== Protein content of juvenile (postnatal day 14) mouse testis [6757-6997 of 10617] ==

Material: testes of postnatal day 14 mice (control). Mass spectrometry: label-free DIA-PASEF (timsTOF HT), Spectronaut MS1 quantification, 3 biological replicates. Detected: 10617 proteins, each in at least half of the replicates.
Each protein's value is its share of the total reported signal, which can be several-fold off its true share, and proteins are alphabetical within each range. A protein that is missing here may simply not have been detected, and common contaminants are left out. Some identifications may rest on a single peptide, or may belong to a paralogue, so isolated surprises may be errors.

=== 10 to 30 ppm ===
Aaas [P58742]
Abcc1 [O35379]
Abt1 [Q9QYL7]
Acot6 [Q32Q92]
Adgrl2 [Q8JZZ7]
AI182371 [A0A2I3BRQ1]
Alg8 [Q6P8H8]
Amz2 [Q400C8]
Ankrd13c [Q3UX43]
Ap1g2 [O88512]
Ap3s2 [Q8BSZ2]
Ap4s1 [Q9WVL1]
Arhgap10 [Q6Y5D8]
Arrb2 [Q91YI4]
Atad2 [G3X963]
Atp9b [P98195]
B4galt4 [Q9JJ04]
Bbx [Q8VBW5]
Bcr [Q6PAJ1]
Bet1l [O35153]
Bloc1s1 [O55102]
Bnip2 [O54940]
Brix1 [Q9DCA5]
C1d [O35473]
C1qtnf6 [Q6IR41]
Cadm3 [Q99N28]
Calcrl [Q9R1W5]
Casq2 [O09161]
Ccdc85a [Q5SP85]
Ccne1 [Q61457]
Cd14 [P10810]
Cd93 [O89103]
Cdc42ep3 [Q9CQC5]
Cdc42se2 [Q8BGH7]
Cebpb [P28033]
Cep250 [Q60952]
Cfap161 [Q6P8Y0]
Chml [Q9QZD5]
Ciao2b [Q9D187]
Cmc4 [Q61908]
Cmip [Q9D486]
Cmtm7 [Q9ESD6]
Coa3 [Q9D2R6]
Cox19 [Q8K0C8]
Cpne2 [P59108]
Cth [Q8VCN5]
Cybc1 [Q3TYS2]
Cyth3 [O08967]
Dcaf4 [A0A1Y7VNZ0]
Dcbld2 [Q91ZV3]
Dennd5a [Q6PAL8]
Dgcr8 [Q9EQM6]
Dnaaf1 [Q9D2H9]
Dnai1 [Q8C0M8]
Dnal1 [Q05A62]
Dnm1 [P39053]
Dpp8 [Q80YA7]
Dtnbp1 [Q91WZ8]
Dvl3 [Q61062]
Dyrk2 [Q5U4C9]
Efs [Q64355]
Emc4 [Q9CZX9]
Esrp1 [Q3US41]
Ess2 [O70279]
Exog [Q8C163]
Ezhip [B1B0V2]
F9 [P16294]
Fads1 [Q920L1]
Fam193a [M0QWZ1]
Fchsd2 [Q3USJ8]
Foxo1 [Q9R1E0]
Fut11 [Q8BHC9]
Fxyd6 [Q9D164]
Galc [P54818]
Galnt3 [P70419]
Gins2 [Q9D600]
Gk5 [Q8BX05]
Gm1043 [A0A338P719]
Gm15093 [A2BI72]
Gmfg [Q9ERL7]
Gnl2 [Q99LH1]
Gnptg [Q6S5C2]
Gorab [Q8BRM2]
Gpsm2 [Q8VDU0]
Gpx8 [Q9D7B7]
Gripap1 [Q8VD04]
Grk2 [Q99MK8]
Grk5 [Q8VEB1]
Gtpbp10 [Q8K013]
Hdac10 [Q6P3E7]
Heatr5a [Q5PRF0]
Herc2 [Q4U2R1]
Hmcn1 [D3YXG0]
Hoxd9 [P28357]
Hps1 [O08983]
Hsf5 [Q5ND04]
Iffo1 [Q8BXL9]
Ifi204 [P0DOV2]
Ighv1-78 [A0A075B674]
Ighv3-5 [A0A0A0MQC1]
Ighv5-16 [A0A075B5R0]
Ighv5-17 [A0A075B5R1]
Igkv14-111 [P01637]
Impact [O55091]
Ints12 [Q9D168]
Ints14 [Q8R3P6]
Islr [Q6GU68]
Itgb2 [P11835]
Itm2c [Q91VK4]
Kctd18 [E0CZ26]
Kidins220 [A0A1Y7VME9]
Kmt2c [F8WI37]
Kti12 [Q9D1R2]
Lamtor4 [Q8CF66]
Lbh [Q9CX60]
Lclat1 [Q3UN02]
Ldah [Q8BVA5]
Limch1 [Q3UH68]
Lmln [Q8BMN4]
Lpcat3 [Q91V01]
Lratd1 [Q9D650]
Lrrtm2 [Q8BGA3]
Ltbp1 [Q8CG19]
Lypd4 [Q8BVP6]
Maco1 [Q7TQE6]
Magea5 [O89009]
Mak16 [Q8BGS0]
Map1lc3a [Q91VR7]
Mbd1 [Q9Z2E2]
Mcl1 [P97287]
Mcm3ap [Q9WUU9]
Mgll [O35678]
Micos10 [Q7TNS2]
Mief1 [Q8BGV8]
Mindy2 [Q6PDI6]
Mitd1 [Q8VDV8]
Mlf2 [Q99KX1]
Mlx [O08609]
Morf4l2 [Q9R0Q4]
Mpg [Q04841]
Mras [O08989]
Mrpl17 [Q9D8P4]
Mrpl32 [Q9DCI9]
Mrps33 [Q9D2R8]
Mtco1 [P00397]
Mtmr4 [Q91XS1]
Mtmr7 [Q9Z2C9]
Mtpap [Q9D0D3]
Nacc1 [Q7TSZ8]
Ncald [Q91X97]
Ndc1 [Q8VCB1]
Nfat5 [Q9WV30]
Nr5a1 [P33242]
Nsd1 [E9QAE4]
Nsun5 [Q8K4F6]
Numbl [O08919]
Olfml2b [Q3V1G4]
Orc5 [Q9WUV0]
Ormdl3 [Q9CPZ6]
Osbpl2 [Q8BX94]
P3h3 [Q8CG70]
Pag1 [Q3U1F9]
Pard3 [Q99NH2]
Pbp2 [Q8VIN1]
Pdzd11 [Q9CZG9]
Pgm5 [Q8BZF8]
Phf3 [B2RQG2]
Phka2 [Q8BWJ3]
Pick1 [E9PUZ5]
Pitpnc1 [Q8K4R4]
Poc1a [Q8JZX3]
Polg2 [Q9QZM2]
Polr1g [Q76KJ5]
Prorp [Q8JZY4]
Psmb9 [P28076]
Ptcd2 [Q8R3K3]
Ptpmt1 [Q66GT5]
Pygo2 [Q80V76]
Rab40c [Q8VHQ4]
Rb1 [P13405]
Rbm7 [Q9CQT2]
Rbpms2 [Q8VC52]
Rerg [Q8R367]
Rfwd3 [Q8CIK8]
Rgma [Q6PCX7]
Ric1 [Q69ZJ7]
Rlig1 [Q8BHN7]
Rlim [Q9WTV7]
Rps19bp1 [Q8C6B9]
Rps6kb1 [Q8BSK8]
Rxra [P28700]
S100b [P50114]
Scamp2 [Q9ERN0]
Scin [Q60604]
Sco2 [Q8VCL2]
Scyl3 [Q9DBQ7]
Sema4b [Q62179]
Sft2d2 [Q8VD57]
Sh3bp5 [Q9Z131]
Sh3d19 [A0A571BEF4]
Shank3 [Q4ACU6]
Slc27a2 [O35488]
Slc30a1 [Q60738]
Slc4a1 [P04919]
Smad3 [Q8BUN5]
Snx15 [Q91WE1]
Sox30 [Q8CGW4]
Spint1 [Q9R097]
Sppl2b [Q3TD49]
Ssh3 [Q8K330]
St3gal6 [Q8VIB3]
Stk11 [Q9WTK7]
Strip1 [Q8C079]
Stx16 [Q8BVI5]
Sufu [Q9Z0P7]
Taf1b [P97358]
Taf5l [Q91WQ5]
Tbc1d14 [Q8CGA2]
Tbc1d32 [Q3URV1]
Tcea2 [Q9QVN7]
Tecpr2 [Q3UH45]
Tia1 [P52912]
Tk2 [Q9R088]
Tmem19 [Q91W52]
Tmem259 [Q8CIV2]
Trit1 [Q80UN9]
Trmt44 [Q9D2Q2]
Tspan14 [Q8QZY6]
Tstd2 [Q3U269]
Ttc9c [Q810A3]
Tyk2 [Q9R117]
Utp14a [Q640M1]
Vcan [E9PYH0]
Wdr54 [Q9R0D8]
Wdr81 [Q5ND34]
Wdr89 [Q9D0R9]
Wrap53 [Q8VC51]
Xylb [Q3TNA1]
Znf281 [Q99LI5]
Znf609 [Q8BZ47]
Zyg11a [A0A1Y7VNL1]